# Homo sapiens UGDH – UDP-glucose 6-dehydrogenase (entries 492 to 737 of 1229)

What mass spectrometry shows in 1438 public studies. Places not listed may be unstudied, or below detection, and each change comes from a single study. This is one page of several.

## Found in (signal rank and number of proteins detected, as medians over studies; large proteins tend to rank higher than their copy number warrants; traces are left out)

- breast lobules — rank 420 of 900 (1 study)
- iPSC-derived skeletal muscle cells — rank 480 of 1200 (1 study)
- HaCaT cells (Homo sapiens with Human alphaherpesvirus 1) — rank 1100 of 5800 (1 study)
- NLF cells — rank 840 of 3600 (1 study)
- Ishikawa cells — rank 1000 of 5400 (2 studies, 1000 to 1100)
- SK-N-SH cells — rank 820 of 3300 (1 study)
- epidermis — rank 730 of 2600 (1 study)
- semen — rank 510 of 1300 (2 studies, 460 to 550)
- SK-BR-3 cells — rank 1100 of 5600 (3 studies, 810 to 2300)
- adipocytes — rank 880 of 3700 (2 studies, 140 to 1600)
- bronchoalveolar lavage fluid — rank 620 of 1800 (5 studies, 280 to 900)
- BLM cells — rank 1300 of 7700 (1 study)
- HUVEC-CS cells — rank 1100 of 5900 (1 study)
- U251 cells — rank 1100 of 5400 (3 studies, 1000 to 1300)
- JHOC-5 cells — rank 1200 of 6900 (2 studies, 1100 to 1400)
- SD-1 cells — rank 1100 of 5700 (1 study)
- ChiPS4 cells — rank 920 of 3900 (1 study)
- A375 cells — rank 1100 of 5800 (15 studies, middle half 870 to 1600)
- prostate tumor xenograft — rank 570 of 1500 (1 study)
- MEL202 R625G-DEG cells — rank 1300 of 7900 (1 study)
- MDA-MB-231 cells — rank 980 of 4300 (34 studies, middle half 700 to 1200)
- keratinocytes — rank 950 of 4100 (6 studies, 760 to 1600)
- limbal epithelial stem cells — rank 950 of 4100 (1 study)
- HGEK-16 gingival keratinocytes (Homo sapiens with Aggregatibacter actinomycetemcomitans) — rank 860 of 3300 (1 study)
- neurons — rank 1100 of 5800 (1 study)
- meningioma — rank 700 of 2100 (1 study)
- esophageal epithelium — rank 750 of 2500 (1 study)
- MDA-MB-436 cells — rank 610 of 1600 (1 study)
- SK-N-BE(2) cells — rank 1200 of 6600 (2 studies, 1200 to 1300)
- blastocyst — rank 1200 of 5800 (1 study)
- Hs 766T cells — rank 750 of 2400 (2 studies, 540 to 960)
- RERF-LC-KJ cells — rank 880 of 3300 (1 study)
- kidney endothelial cells — rank 1400 of 8500 (1 study)
- SU-DIPGXIII cells — rank 790 of 2600 (1 study)
- HGEK-16 gingival keratinocytes (Homo sapiens with Aggregatibacter aphrophilus) — rank 890 of 3300 (1 study)
- lung endothelial cells — rank 1400 of 8500 (1 study)
- maternal-fetal contact region — rank 540 of 1200 (1 study)
- 92-1 cells — rank 840 of 2900 (1 study)
- glioblastoma stem cells — rank 920 of 3400 (1 study)
- bone marrow plasma cells — rank 1200 of 5900 (1 study)
- OV81.2 cells — rank 1300 of 7200 (1 study)
- HGEK-16 gingival keratinocytes — rank 880 of 3100 (1 study)
- LN-229 cells — rank 700 of 2000 (2 studies, 510 to 890)
- iPSC-derived microglia — rank 1300 of 6700 (2 studies)
- olfactory mucosa — rank 920 of 3300 (1 study)
- endothelial colony forming cells — rank 1500 of 8300 (1 study)
- HGEK-16 gingival keratinocytes (Homo sapiens with Aggregatibacter aphrophilus with Aggregatibacter actinomycetemcomitans) — rank 930 of 3300 (1 study)
- SCC61 cells — rank 930 of 3300 (1 study)
- SK-HEP-1 cells — rank 980 of 3600 (1 study)
- cultured breast cell line — rank 1400 of 6900 (1 study)
- SH-SY5Y cells — rank 1400 of 7100 (15 studies, middle half 1100 to 1600)
- THP-1 macrophages — rank 1100 of 4800 (8 studies, middle half 770 to 1400)
- HMy2.C1R cells — rank 1400 of 7700 (1 study)
- cortical neurons — rank 760 of 2200 (1 study)
- RC-K8 cells — rank 1500 of 7800 (1 study)
- brain endothelial cells — rank 1500 of 8500 (1 study)
- skin — rank 970 of 3400 (11 studies, middle half 850 to 1300)
- ovary — rank 990 of 3600 (2 studies, 590 to 1400)
- thoracic aorta — rank 1400 of 6800 (1 study)
- EBC-1 cells — rank 1200 of 5000 (2 studies, 810 to 1500)
- gingiva — rank 640 of 1400 (1 study)
- thyroid gland — rank 1100 of 4100 (2 studies, 1000 to 1100)
- 3D intestinal model — rank 550 of 1100 (1 study)
- iPSC-derived cardioids — rank 1100 of 4600 (1 study)
- intervertebral disc — rank 630 of 1400 (1 study)
- THP-1 cells (Homo sapiens with Mycobacterium marinum) — rank 940 of 3100 (1 study)
- iPSC-derived neural stem cells (Homo sapiens with Zika virus) — rank 660 of 1500 (1 study)
- HaCaT cells — rank 1100 of 3900 (7 studies, 890 to 1300)
- Flp-In T-REx 293 cells — rank 1600 of 8300 (1 study)
- intestine — rank 840 of 2400 (2 studies, 690 to 990)
- 293T cells — rank 1300 of 5400 (2 studies, 920 to 1600)
- nasal secretions — rank 650 of 1400 (1 study)
- U1 cells (Homo sapiens with Human immunodeficiency virus 1) — rank 1400 of 6400 (1 study)
- frontal lobe — rank 950 of 3000 (1 study)
- cardiac endothelial cells — rank 1600 of 8400 (1 study)
- amnion — rank 810 of 2100 (1 study)
- A673 cells — rank 1400 of 5900 (2 studies, 720 to 2000)
- 3D intestinal model (Homo sapiens with Entamoeba histolytica) — rank 620 of 1200 (1 study)
- HEK293 Flp-In cells — rank 1600 of 8400 (1 study)
- differentiated neurons — rank 1000 of 3200 (1 study)
- cardiac microtissue — rank 1000 of 3300 (1 study)
- epidermis of skin equivalent — rank 1100 of 3700 (1 study)
- MDA-MB-231-LM2 cells — rank 1400 of 5600 (1 study)
- BEAS-2B cells — rank 1300 of 5200 (2 studies, 920 to 1700)
- induced neurons — rank 1400 of 5900 (5 studies, 1100 to 2000)
- mammary xenograft tumor (Homo sapiens with Mus musculus) — rank 1600 of 8100 (1 study)
- HT-1080 cells — rank 1300 of 5000 (5 studies, 1000 to 1800)
- anus — rank 930 of 2600 (1 study)
- astrocytes (Homo sapiens with Severe acute respiratory syndrome coronavirus 2) — rank 1400 of 5600 (1 study)
- endometrium — rank 1200 of 4000 (1 study)
- CHLA-266 cells — rank 960 of 2700 (1 study)
- H460 cells — rank 1300 of 4800 (2 studies, 130 to 2400)
- intervertebral disc (Homo sapiens with Mycobacterium tuberculosis) — rank 690 of 1400 (1 study)
- mature scar — rank 690 of 1400 (1 study)
- KCNR cells — rank 1700 of 8700 (1 study)
- iPSC-derived cardiomyocytes — rank 1300 of 4600 (8 studies, middle half 370 to 1700)
- HK-2 cells — rank 1300 of 4600 (2 studies, 1100 to 1400)
- Ramos cells — rank 1400 of 5500 (4 studies, 1300 to 1800)
- organotypic epidermis — rank 1500 of 6700 (1 study)
- sputum — rank 820 of 1900 (2 studies, 620 to 1000)
- iPSC-derived dopaminergic neurons — rank 1800 of 8800 (1 study)
- OCI-Ly1 cells — rank 1700 of 7900 (1 study)
- HFE145 cells — rank 920 of 2400 (1 study)
- lateral ganglionic eminence — rank 530 of 770 (1 study)
- medial ganglionic eminence — rank 530 of 760 (1 study)
- Ewing sarcoma cells — rank 1600 of 7300 (1 study)
- cardiac organoids — rank 1400 of 5200 (2 studies, 1100 to 1600)
- RT-112 cells — rank 970 of 2600 (2 studies, 450 to 1500)
- Merkel cell carcinoma xenograft tumor (Homo sapiens with Mus musculus) — rank 2000 of 11000 (1 study)
- dorsal subventricular zone — rank 540 of 770 (1 study)
- HCC1937 cells — rank 1200 of 4100 (1 study)
- pancreatic cancer cells — rank 1500 of 6300 (3 studies, 330 to 2200)
- BE(2)-C cells — rank 1400 of 5400 (2 studies, 730 to 2100)
- neuroblastoma cells — rank 770 of 1600 (3 studies, 520 to 780)
- head and neck squamous cell carcinoma tumor — rank 1900 of 9200 (1 study)
- colon submucosa/wall — rank 1100 of 3000 (1 study)
- adrenal gland — rank 1600 of 6300 (3 studies, 810 to 1900)
- placental villi (Homo sapiens with Zika virus) — rank 1100 of 3200 (1 study)
- melanoma tumor — rank 1000 of 2700 (1 study)
- nasal mucosa — rank 1300 of 4000 (1 study)
- bile duct — rank 1400 of 4600 (1 study)
- Flp-In 293 cells — rank 1700 of 7700 (1 study)
- stratum corneum — rank 1200 of 3500 (1 study)
- astrocytes (Homo sapiens with Human immunodeficiency virus 1 with Severe acute respiratory syndrome coronavirus 2) — rank 1500 of 5600 (1 study)
- pancreatic ductal adenocarcinoma cells — rank 760 of 1400 (1 study)
- proximal tubular epithelial cells — rank 1600 of 6400 (1 study)
- D283 Med cells — rank 2000 of 9600 (1 study)
- retinal pigment epithelium — rank 1700 of 7100 (1 study)
- T2 cells — rank 1400 of 4700 (1 study)
- muscle-tendon tissue — rank 1100 of 3000 (1 study)
- UM-UC-3 cells — rank 1300 of 4100 (2 studies, 750 to 1900)
- HMC3 cells — rank 1800 of 8100 (2 studies, 1200 to 2400)
- NCI-H292 cells — rank 1600 of 6000 (1 study)
- tear fluid — rank 1100 of 3000 (5 studies, 470 to 1600)
- MCF10A cells — rank 1600 of 5600 (9 studies, middle half 1100 to 1800)
- SK-N-BE(2)-C cells — rank 1400 of 4700 (1 study)
- UPMD2 cells — rank 1200 of 3200 (1 study)
- skin organoid epidermis — rank 1800 of 7100 (1 study)
- dermis — rank 1000 of 2300 (3 studies, 420 to 1300)
- MelJuSo cells — rank 1500 of 5000 (2 studies, 1400 to 1600)
- femoral artery — rank 1300 of 3600 (1 study)
- oral squamous cell carcinoma tissue — rank 880 of 1700 (1 study)
- ocular surface — rank 850 of 1600 (1 study)
- HBLAK cells — rank 1000 of 2400 (1 study)
- placental villi — rank 1200 of 3200 (1 study)
- KURAMOCHI cells — rank 1500 of 5100 (1 study)
- HEK293 cells — rank 1700 of 6000 (47 studies, middle half 1300 to 2000)
- amniotic fluid cells — rank 1000 of 2200 (2 studies, 930 to 1100)
- left atrium — rank 1600 of 5300 (1 study)
- temporal artery — rank 1400 of 4200 (1 study)
- appendix — rank 980 of 2000 (1 study)
- iPSC-derived neurons — rank 1800 of 6800 (6 studies, 590 to 2500)
- OKF6/TERT1 cells — rank 1400 of 4100 (1 study)
- urine — rank 1100 of 2300 (1 study)
- HEK293A cells — rank 1500 of 4400 (1 study)
- U937 cells — rank 1700 of 5800 (5 studies, 1200 to 2300)
- iPSC-derived neural stem cells — rank 880 of 1500 (1 study)
- left atrial appendage — rank 1100 of 2200 (1 study)
- JeKo-1 cells — rank 1700 of 5500 (1 study)
- UPMM2 cells — rank 1200 of 3000 (1 study)
- MNT-1 cells — rank 1700 of 5800 (2 studies, 670 to 2800)
- K029A cells — rank 1900 of 6600 (1 study)
- CuFi-5 cells — rank 1400 of 3700 (1 study)
- C1R cells — rank 1100 of 2200 (1 study)
- MOLT-4 cells — rank 1700 of 5600 (2 studies)
- iPSC-derived neural stem cells (Homo sapiens with Dengue virus) — rank 890 of 1500 (1 study)
- testis — rank 1800 of 5700 (1 study)
- PL45 cells — rank 1200 of 2500 (1 study)
- MDA-MB-468 cells — rank 1700 of 5600 (5 studies, 1400 to 2400)
- BeWo b30 cells — rank 1500 of 4000 (1 study)
- placenta — rank 940 of 1600 (3 studies, 320 to 1100)
- adrenal medulla — rank 1200 of 2400 (1 study)
- SK-MEL-239 cells — rank 1600 of 4700 (1 study)
- HEK293T cells — rank 1700 of 5400 (43 studies, middle half 1500 to 2100)
- AMO-1 cells — rank 1700 of 5300 (1 study)
- microglia — rank 2000 of 7200 (1 study)
- dermal interstitial fluid — rank 860 of 1300 (1 study)
- LPS141 cells — rank 2000 of 6600 (1 study)
- OVSAHO cells — rank 1700 of 5000 (1 study)
- COR-L24 cells — rank 2200 of 8500 (1 study)
- 143B cells — rank 1600 of 4500 (1 study)
- NBL-S cells — rank 1500 of 3900 (1 study)
- visceral adipose tissue — rank 1200 of 2400 (2 studies, 940 to 1400)
- HBEC3-KT cells — rank 1700 of 4600 (1 study)
- MIA PaCa-2 cells — rank 1800 of 5200 (12 studies, middle half 1100 to 2000)
- RH36 cells — rank 1600 of 4300 (1 study)
- skin tumor — rank 2000 of 6500 (1 study)
- LN-18 cells — rank 1200 of 2300 (1 study)
- lung alveoli — rank 1000 of 1700 (1 study)
- PL-21 cells — rank 1900 of 5700 (1 study)
- gastric tumor stroma — rank 970 of 1500 (1 study)
- myocardium — rank 1900 of 6000 (1 study)
- WM-266-4 cells — rank 1200 of 2500 (1 study)
- NB4 cells — rank 1800 of 4900 (2 studies, 1600 to 1900)
- differentiated SH-SY5Y cells — rank 920 of 1300 (1 study)
- HEK293T cells (Homo sapiens with Severe acute respiratory syndrome coronavirus 2) — rank 1800 of 5200 (1 study)
- B cells — rank 1400 of 2900 (3 studies, 1300 to 1700)
- Expi293F cells — rank 1500 of 3400 (1 study)
- iPSC-derived cortical neurons — rank 1900 of 5500 (2 studies, 1000 to 2800)
- OPM-2 cells — rank 2300 of 8100 (1 study)
- H226 cells — rank 1500 of 3100 (1 study)
- UPMM3 cells — rank 1500 of 3200 (1 study)
- LOUCY cells — rank 1600 of 3600 (1 study)
- QBI-293 cells — rank 2200 of 7000 (1 study)
- T-REx-293 cells — rank 2200 of 7100 (2 studies, 1600 to 2800)
- K562 cells — rank 2100 of 6200 (20 studies, middle half 1600 to 2700)
- iPSC-derived macrophages — rank 1800 of 4500 (4 studies, 1300 to 3600)
- ACH-3P cells — rank 1400 of 2600 (1 study)
- subcutaneous adipose tissue — rank 1500 of 3100 (4 studies, 1100 to 1600)
- A375R cells — rank 2000 of 5600 (1 study)
- mobilized peripheral blood CD34+ cells — rank 2400 of 8300 (1 study)
- THP-1 cells — rank 1800 of 4400 (19 studies, middle half 1300 to 2100)
- Huh7 xenograft tumor (Homo sapiens with Mus musculus) — rank 1800 of 4400 (1 study)
- MOLM-13 cells — rank 2300 of 7600 (2 studies, 1400 to 3300)
- T47D cells — rank 1700 of 3800 (7 studies, 380 to 2400)
- ReN-derived astrocytes — rank 1300 of 2300 (1 study)
- cortical plate — rank 1400 of 2600 (1 study)
- monocyte-derived mature dendritic cells (Homo sapiens with Human alphaherpesvirus 1) — rank 1700 of 3900 (1 study)
- seminal vesicle — rank 1200 of 1800 (1 study)
- SKM-1 cells — rank 2100 of 6000 (1 study)
- monocyte-derived macrophages — rank 2100 of 5700 (7 studies, 1100 to 3000)
- LP-1 cells — rank 2500 of 8100 (1 study)
- thyroid — rank 1300 of 2100 (2 studies)
- glomerulus — rank 1500 of 2900 (2 studies, 950 to 2100)
- triple-negative breast cancer cells — rank 1300 of 2300 (1 study)
- glioblastoma tumor — rank 1600 of 3100 (1 study)
- SeAx cells — rank 1700 of 3500 (1 study)
- low-density neutrophils — rank 1600 of 3200 (1 study)
- patient-derived glioblastoma cells — rank 1800 of 4100 (1 study)
- tonsil — rank 1700 of 3600 (2 studies, 1500 to 2000)
- monocyte-derived mature dendritic cells (Homo sapiens with Human alphaherpesvirus 2) — rank 1800 of 3900 (1 study)
- MM.1S cells — rank 2200 of 5900 (7 studies, 1600 to 3200)
- monocyte-derived mature dendritic cells — rank 1800 of 3900 (1 study)
- right atrium — rank 2100 of 5200 (2 studies, 1700 to 2500)
- bone marrow leukemic blasts — rank 1400 of 2200 (1 study)
- mature monocyte-derived dendritic cells — rank 1800 of 3800 (1 study)
- CD4+ T cells — rank 2200 of 5300 (2 studies, 420 to 3900)
- HEL cells — rank 2200 of 5500 (1 study)
- CHP-212 cells — rank 1300 of 1900 (1 study)
- MKL-1 cells (Homo sapiens with Merkel cell polyomavirus) — rank 1900 of 3900 (1 study)
- THP-1 cells (Homo sapiens with Semliki Forest virus) — rank 2100 of 4900 (1 study)
- mature monocyte-derived dendritic cells (Homo sapiens with human herpesvirus 1) — rank 1900 of 3800 (1 study)
- leukemic stem/progenitor cells — rank 2700 of 7800 (1 study)
- SCC-25 cells — rank 1800 of 3300 (1 study)
- adipose tissue mast cells — rank 1700 of 3000 (1 study)
- skeletal muscle — rank 1800 of 3300 (4 studies, 130 to 2800)